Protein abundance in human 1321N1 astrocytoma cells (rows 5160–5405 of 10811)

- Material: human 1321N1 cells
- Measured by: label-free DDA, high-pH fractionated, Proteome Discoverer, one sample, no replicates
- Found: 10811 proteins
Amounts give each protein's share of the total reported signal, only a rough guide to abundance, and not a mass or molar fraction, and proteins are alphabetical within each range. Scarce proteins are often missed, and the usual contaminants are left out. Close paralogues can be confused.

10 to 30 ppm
- ABCB7 – Iron-sulfur clusters transporter ABCB7, mitochondrial [O75027]
- ACSS1 – Acetyl-coenzyme A synthetase 2-like, mitochondrial [Q9NUB1]
- ACTR6 – Actin-related protein 6 [Q9GZN1]
- ADAT1 – tRNA-specific adenosine deaminase 1 [Q9BUB4]
- AGGF1 – Angiogenic factor with G patch and FHA domains 1 [Q8N302]
- AHCYL2 – Adenosylhomocysteinase 3 [Q96HN2]
- AKAP17A – A-kinase anchor protein 17A [Q02040]
- ALDH2 – Aldehyde dehydrogenase, mitochondrial [P05091]
- ALG2 – Alpha-1,3/1,6-mannosyltransferase ALG2 [Q9H553]
- AMACR – Alpha-methylacyl-CoA racemase [Q9UHK6]
- AMOTL2 – Angiomotin-like protein 2 [Q9Y2J4]
- ANKRD39 – Ankyrin repeat domain-containing protein 39 [Q53RE8]
- ARL2BP – ADP-ribosylation factor-like protein 2-binding protein [Q9Y2Y0]
- ARMC10 – Armadillo repeat-containing protein 10 [Q8N2F6]
- ARNT – Aryl hydrocarbon receptor nuclear translocator [P27540]
- ATE1 – Arginyl-tRNA--protein transferase 1 [O95260]
- ATG2B – Autophagy-related protein 2 homolog B [Q96BY7]
- ATP6V1G1 – V-type proton ATPase subunit G 1 [O75348]
- BAZ2B – Bromodomain adjacent to zinc finger domain protein 2B [Q9UIF8]
- BCAS3 – BCAS3 microtubule associated cell migration factor [Q9H6U6]
- BCHE – Cholinesterase [P06276]
- BCL2L12 – Bcl-2-like protein 12 [Q9HB09]
- BDH1 – D-beta-hydroxybutyrate dehydrogenase, mitochondrial [Q02338]
- BRPF1 – Peregrin [P55201]
- BTN2A1 – Butyrophilin subfamily 2 member A1 [Q7KYR7]
- C11orf54 – Ester hydrolase C11orf54 [Q9H0W9]
- C2CD2L – Phospholipid transfer protein C2CD2L [O14523]
- C4A – Complement C4-A [P0C0L4]
- CALCOCO1 – Calcium-binding and coiled-coil domain-containing protein 1 [Q9P1Z2]
- CAPN15 – Calpain-15 [O75808]
- CDKN3 – Cyclin-dependent kinase inhibitor 3 [Q16667]
- CENPC – Centromere protein C [Q03188]
- CENPU – Centromere protein U [Q71F23]
- CENPV – Centromere protein V [Q7Z7K6]
- CEP76 – Centrosomal protein of 76 kDa [Q8TAP6]
- CFAP97 – Cilia- and flagella-associated protein 97 [Q9P2B7]
- CHCHD6 – MICOS complex subunit MIC25 [Q9BRQ6]
- CHMP2B – Charged multivesicular body protein 2b [Q9UQN3]
- CHPF2 – Chondroitin sulfate glucuronyltransferase [Q9P2E5]
- CIC – Protein capicua homolog [Q96RK0]
- CLCN3 – H(+)/Cl(-) exchange transporter 3 [P51790]
- CMIP – C-Maf-inducing protein [Q8IY22]
- COQ7 – NADPH-dependent 3-demethoxyubiquinone 3-hydroxylase, mitochondrial [Q99807]
- CTTNBP2 – Cortactin-binding protein 2 [Q8WZ74]
- DAD1 – Dolichyl-diphosphooligosaccharide--protein glycosyltransferase subunit DAD1 [P61803]
- DCAF6 – DDB1- and CUL4-associated factor 6 [Q58WW2]
- DCP1B – mRNA-decapping enzyme 1B [Q8IZD4]
- DDHD2 – Triacylglycerol hydrolase DDHD2 [O94830]
- DECR2 – Peroxisomal 2,4-dienoyl-CoA reductase [(3E)-enoyl-CoA-producing] [Q9NUI1]
- DERL2 – Derlin-2 [Q9GZP9]
- DOCK4 – Dedicator of cytokinesis protein 4 [Q8N1I0]
- DVL3 – Segment polarity protein dishevelled homolog DVL-3 [Q92997]
- DYM – Dymeclin [Q7RTS9]
- DYNLT3 – Dynein light chain Tctex-type 3 [P51808]
- ECSIT – Evolutionarily conserved signaling intermediate in Toll pathway, mitochondrial [Q9BQ95]
- ELMO3 – Engulfment and cell motility protein 3 [Q96BJ8]
- EPG5 – Ectopic P granules protein 5 homolog [Q9HCE0]
- EPHA3 – Ephrin type-A receptor 3 [P29320]
- ERGIC2 – Endoplasmic reticulum-Golgi intermediate compartment protein 2 [Q96RQ1]
- ESRP1 – Epithelial splicing regulatory protein 1 [Q6NXG1]
- FAM210A – Protein FAM210A [Q96ND0]
- FAP – Prolyl endopeptidase FAP [Q12884]
- FBH1 – F-box DNA helicase 1 [Q8NFZ0]
- FBLN1 – Fibulin-1 [P23142]
- FBXL12 – F-box/LRR-repeat protein 12 [Q9NXK8]
- FBXW9 – F-box/WD repeat-containing protein 9 [Q5XUX1]
- FECH – Ferrochelatase, mitochondrial [P22830]
- FEM1B – Protein fem-1 homolog B [Q9UK73]
- FGF2 – Fibroblast growth factor 2 [P09038]
- FHIP1B – FHF complex subunit HOOK-interacting protein 1B [Q8N612]
- FIG4 – Polyphosphoinositide phosphatase [Q92562]
- FIRRM – FIGNL1-interacting regulator of recombination and mitosis [Q9NSG2]
- FMNL2 – Formin-like protein 2 [Q96PY5]
- FOSL2 – Fos-related antigen 2 [P15408]
- GATC – Glutamyl-tRNA(Gln) amidotransferase subunit C, mitochondrial [O43716]
- GEMIN2 – Gem-associated protein 2 [O14893]
- GLMP – Glycosylated lysosomal membrane protein [Q8WWB7]
- GNG2 – Guanine nucleotide-binding protein G(I)/G(S)/G(O) subunit gamma-2 [P59768]
- GNPDA2 – Glucosamine-6-phosphate deaminase 2 [Q8TDQ7]
- GPAA1 – GPI-anchor transamidase component GPAA1 [O43292]
- GPAT3 – Glycerol-3-phosphate acyltransferase 3 [Q53EU6]
- GPC6 – Glypican-6 [Q9Y625]
- GRN – Progranulin [P28799]
- H6PD – GDH/6PGL endoplasmic bifunctional protein [O95479]
- HABP2 – Factor VII-activating protease [Q14520]
- HDAC4 – Histone deacetylase 4 [P56524]
- HMCES – Abasic site processing protein HMCES [Q96FZ2]
- HSD17B12 – Very-long-chain 3-oxoacyl-CoA reductase [Q53GQ0]
- HSPA12A – Heat shock 70 kDa protein 12A [O43301]
- HYCC1 – Hyccin [Q9BYI3]
- IFIT5 – Interferon-induced protein with tetratricopeptide repeats 5 [Q13325]
- IFNGR1 – Interferon gamma receptor 1 [P15260]
- IFRD1 – Interferon-related developmental regulator 1 [O00458]
- IFT122 – Intraflagellar transport protein 122 homolog [Q9HBG6]
- IFT25 – Intraflagellar transport protein 25 homolog [Q9Y547]
- INO80 – Chromatin-remodeling ATPase INO80 [Q9ULG1]
- INO80D – INO80 complex subunit D [Q53TQ3]
- ITFG2 – KICSTOR complex protein ITFG2 [Q969R8]
- JMY – Junction-mediating and -regulatory protein [Q8N9B5]
- JUND – Transcription factor JunD [P17535]
- KANSL1 – KAT8 regulatory NSL complex subunit 1 [Q7Z3B3]
- KAT2A – Histone acetyltransferase KAT2A [Q92830]
- KAT6A – Histone acetyltransferase KAT6A [Q92794]
- KCT2 – Keratinocyte-associated transmembrane protein 2 [Q8NC54]
- KHDRBS3 – KH domain-containing, RNA-binding, signal transduction-associated protein 3 [O75525]
- KLC4 – Kinesin light chain 4 [Q9NSK0]
- LARP6 – La-related protein 6 [Q9BRS8]
- LOXL2 – Lysyl oxidase homolog 2 [Q9Y4K0]
- LPCAT3 – Lysophospholipid acyltransferase 5 [Q6P1A2]
- LRR1 – Leucine-rich repeat protein 1 [Q96L50]
- LRRC1 – Leucine-rich repeat-containing protein 1 [Q9BTT6]
- MACROH2A2 – Core histone macro-H2A.2 [Q9P0M6]
- MAPK9 – Mitogen-activated protein kinase 9 [P45984]
- MARK1 – Serine/threonine-protein kinase MARK1 [Q9P0L2]
- MCM8 – DNA helicase MCM8 [Q9UJA3]
- MED26 – Mediator of RNA polymerase II transcription subunit 26 [O95402]
- MEF2D – Myocyte-specific enhancer factor 2D [Q14814]
- MGRN1 – E3 ubiquitin-protein ligase MGRN1 [O60291]
- MISP – Mitotic interactor and substrate of PLK1 [Q8IVT2]
- MME – Neprilysin [P08473]
- MMS22L – Protein MMS22-like [Q6ZRQ5]
- MPHOSPH6 – M-phase phosphoprotein 6 [Q99547]
- MRPL2 – Large ribosomal subunit protein uL2m [Q5T653]
- MRPS18A – Large ribosomal subunit protein mL66 [Q9NVS2]
- MRPS18C – Small ribosomal subunit protein bS18m [Q9Y3D5]
- MRPS21 – Small ribosomal subunit protein bS21m [P82921]
- MSL1 – Male-specific lethal 1 homolog [Q68DK7]
- MTG1 – Mitochondrial ribosome-associated GTPase 1 [Q9BT17]
- MTMR12 – Myotubularin-related protein 12 [Q9C0I1]
- MUL1 – Mitochondrial ubiquitin ligase activator of NFKB 1 [Q969V5]
- MYORG – Myogenesis-regulating glycosidase [Q6NSJ0]
- MZT1 – Mitotic-spindle organizing protein 1 [Q08AG7]
- NAB1 – NGFI-A-binding protein 1 [Q13506]
- NADK – NAD kinase [O95544]
- NAGLU – Alpha-N-acetylglucosaminidase [P54802]
- NARS2 – Asparaginyl-tRNA synthetase [Q96I59]
- NDUFA7 – NADH dehydrogenase [ubiquinone] 1 alpha subcomplex subunit 7 [O95182]
- NDUFAF3 – NADH dehydrogenase [ubiquinone] 1 alpha subcomplex assembly factor 3 [Q9BU61]
- NEK1 – Serine/threonine-protein kinase Nek1 [Q96PY6]
- NHSL3 – NHS-like protein 3 [Q9P206]
- NIN – Ninein [Q8N4C6]
- NOVA2 – RNA-binding protein Nova-2 [Q9UNW9]
- NPAT – Protein NPAT [Q14207]
- NRIP1 – Nuclear receptor-interacting protein 1 [P48552]
- NSUN5 – 28S rRNA (cytosine-C(5))-methyltransferase [Q96P11]
- NUP42 – Nucleoporin NUP42 [O15504]
- NXT1 – NTF2-related export protein 1 [Q9UKK6]
- PALD1 – Paladin [Q9ULE6]
- PDRG1 – p53 and DNA damage-regulated protein 1 [Q9NUG6]
- PDZD8 – PDZ domain-containing protein 8 [Q8NEN9]
- PIAS4 – E3 SUMO-protein ligase PIAS4 [Q8N2W9]
- PIGR – Polymeric immunoglobulin receptor [P01833]
- PIK3CA – Phosphatidylinositol 4,5-bisphosphate 3-kinase catalytic subunit alpha isoform [P42336]
- PLD2 – Phospholipase D2 [O14939]
- PLEKHF1 – Pleckstrin homology domain-containing family F member 1 [Q96S99]
- PMF1 – Polyamine-modulated factor 1 [Q6P1K2]
- POMGNT1 – Protein O-linked-mannose beta-1,2-N-acetylglucosaminyltransferase 1 [Q8WZA1]
- PPP1R12C – Protein phosphatase 1 regulatory subunit 12C [Q9BZL4]
- PRAF2 – PRA1 family protein 2 [O60831]
- PRDM2 – PR domain zinc finger protein 2 [Q13029]
- PRR16 – Protein Largen [Q569H4]
- PRTFDC1 – Phosphoribosyltransferase domain-containing protein 1 [Q9NRG1]
- PTGFRN – Prostaglandin F2 receptor negative regulator [Q9P2B2]
- PTGR2 – Prostaglandin reductase 2 [Q8N8N7]
- PTP4A2 – Protein tyrosine phosphatase type IVA 2 [Q12974]
- PTPN9 – Tyrosine-protein phosphatase non-receptor type 9 [P43378]
- PYROXD1 – Pyridine nucleotide-disulfide oxidoreductase domain-containing protein 1 [Q8WU10]
- RAB29 – Ras-related protein Rab-7L1 [O14966]
- RAB2B – Ras-related protein Rab-2B [Q8WUD1]
- RAB33B – Ras-related protein Rab-33B [Q9H082]
- RAD54B – DNA repair and recombination protein RAD54B [Q9Y620]
- RAPGEF1 – Rap guanine nucleotide exchange factor 1 [Q13905]
- RASA2 – Ras GTPase-activating protein 2 [Q15283]
- RASSF8 – Ras association domain-containing protein 8 [Q8NHQ8]
- RBBP8 – DNA endonuclease RBBP8 [Q99708]
- RBX1 – E3 ubiquitin-protein ligase RBX1 [P62877]
- RDH10 – Retinol dehydrogenase 10 [Q8IZV5]
- RHOB – Rho-related GTP-binding protein RhoB [P62745]
- RIGI – Antiviral innate immune response receptor RIG-I [O95786]
- RNF216 – E3 ubiquitin-protein ligase RNF216 [Q9NWF9]
- RRN3 – RNA polymerase I-specific transcription initiation factor RRN3 [Q9NYV6]
- RUFY2 – RUN and FYVE domain-containing protein 2 [Q8WXA3]
- SAAL1 – Protein SAAL1 [Q96ER3]
- SAMD4A – Protein Smaug homolog 1 [Q9UPU9]
- SDE2 – Splicing regulator SDE2 [Q6IQ49]
- SEMA4C – Semaphorin-4C [Q9C0C4]
- SENP6 – Sentrin-specific protease 6 [Q9GZR1]
- SERPINB1 – Leukocyte elastase inhibitor [P30740]
- SFMBT1 – Scm-like with four MBT domains protein 1 [Q9UHJ3]
- SH3BP1 – SH3 domain-binding protein 1 [Q9Y3L3]
- SHROOM3 – Protein Shroom3 [Q8TF72]
- SIGMAR1 – Sigma non-opioid intracellular receptor 1 [Q99720]
- SKA2 – Spindle and kinetochore-associated protein 2 [Q8WVK7]
- SLBP – Histone RNA hairpin-binding protein [Q14493]
- SLC25A32 – Solute carrier family 25 member 32 [Q9H2D1]
- SLC27A1 – Long-chain fatty acid transport protein 1 [Q6PCB7]
- SLC39A14 – Metal cation symporter ZIP14 [Q15043]
- SLC4A7 – Sodium bicarbonate cotransporter 3 [Q9Y6M7]
- SNAPIN – SNARE-associated protein Snapin [O95295]
- SNF8 – Vacuolar-sorting protein SNF8 [Q96H20]
- SNX30 – Sorting nexin-30 [Q5VWJ9]
- SORL1 – Sortilin-related receptor [Q92673]
- SPAG7 – Sperm-associated antigen 7 [O75391]
- SPPL2A – Signal peptide peptidase-like 2A [Q8TCT8]
- SPRYD7 – SPRY domain-containing protein 7 [Q5W111]
- SPTY2D1 – Protein SPT2 homolog [Q68D10]
- SQLE – Squalene monooxygenase [Q14534]
- SSX2IP – Afadin- and alpha-actinin-binding protein [Q9Y2D8]
- STARD3NL – STARD3 N-terminal-like protein [O95772]
- STK11IP – Serine/threonine-protein kinase 11-interacting protein [Q8N1F8]
- SUPT7L – STAGA complex 65 subunit gamma [O94864]
- SURF1 – Surfeit locus protein 1 [Q15526]
- TADA1 – Transcriptional adapter 1 [Q96BN2]
- TANC2 – Protein TANC2 [Q9HCD6]
- TBL1X – F-box-like/WD repeat-containing protein TBL1X [O60907]
- TEAD4 – Transcriptional enhancer factor TEF-3 [Q15561]
- TECPR2 – Tectonin beta-propeller repeat-containing protein 2 [O15040]
- TEX2 – Testis-expressed protein 2 [Q8IWB9]
- TFCP2 – Alpha-globin transcription factor CP2 [Q12800]
- TIMM10B – Mitochondrial import inner membrane translocase subunit Tim10 B [Q9Y5J6]
- TIMP3 – Metalloproteinase inhibitor 3 [P35625]
- TMED3 – Transmembrane emp24 domain-containing protein 3 [Q9Y3Q3]
- TMEM11 – Transmembrane protein 11, mitochondrial [P17152]
- TMEM115 – Transmembrane protein 115 [Q12893]
- TMEM263 – Transmembrane protein 263 [Q8WUH6]
- TMSB10 – Thymosin beta-10 [P63313]
- TNIK – TRAF2 and NCK-interacting protein kinase [Q9UKE5]
- TOMM20 – Mitochondrial import receptor subunit TOM20 homolog [Q15388]
- TOX4 – TOX high mobility group box family member 4 [O94842]
- TP73 – Tumor protein p73 [O15350]
- TTC31 – Tetratricopeptide repeat protein 31 [Q49AM3]
- TTC39C – Tetratricopeptide repeat protein 39C [Q8N584]
- UFM1 – Ubiquitin-fold modifier 1 [P61960]
- USP22 – Ubiquitin carboxyl-terminal hydrolase 22 [Q9UPT9]
- UXT – Protein UXT [Q9UBK9]
- VCAN – Versican core protein [P13611]
- VPS26B – Vacuolar protein sorting-associated protein 26B [Q4G0F5]
- WDR13 – WD repeat-containing protein 13 [Q9H1Z4]
- WDR81 – WD repeat-containing protein 81 [Q562E7]
- WLS – Protein wntless homolog [Q5T9L3]
- ZBTB2 – Zinc finger and BTB domain-containing protein 2 [Q8N680]
- ZC3H8 – Zinc finger CCCH domain-containing protein 8 [Q8N5P1]
- ZFC3H1 – Zinc finger C3H1 domain-containing protein [O60293]
- ZMYND11 – Zinc finger MYND domain-containing protein 11 [Q15326]
- ZNF669 – Zinc finger protein 669 [Q96BR6]
- ZNF800 – Zinc finger protein 800 [Q2TB10]